## Drosophila melanogaster Dhod (Dihydroorotate dehydrogenase (quinone), mitochondrial)

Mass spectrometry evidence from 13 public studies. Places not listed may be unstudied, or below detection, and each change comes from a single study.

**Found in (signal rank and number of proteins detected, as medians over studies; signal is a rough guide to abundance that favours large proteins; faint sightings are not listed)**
testis  rank 640 of 5700 (1 study)
male accessory gland  rank 450 of 1500 (1 study)
embryo  rank 490 of 1600 (1 study)
whole body  rank 1300 of 4900 (2 studies, 1200 to 1300)
prepupa  rank 1600 of 6900 (1 study)
flight muscle  rank 950 of 2200 (1 study)
head  rank 1500 of 5300 (3 studies, 1500 to 2300)
female reproductive tract  rank 1000 of 1700 (1 study)
larva  rank 1800 of 5100 (2 studies, 1600 to 2000)
S2R+ cells  rank 2300 of 4200 (1 study)

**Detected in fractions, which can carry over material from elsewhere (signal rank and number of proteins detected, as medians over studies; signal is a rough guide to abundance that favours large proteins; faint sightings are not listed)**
L2-4 cells, soluble nuclear extract  rank 370 of 3800 (1 study)
L2-4 cells, final pellet  rank 520 of 3300 (1 study)
L2-4 cells, chromatin  rank 570 of 3400 (1 study)
L2-4 cells, membranes  rank 760 of 3900 (1 study)
S2 cells, lipid droplets  rank 1100 of 4100 (1 study)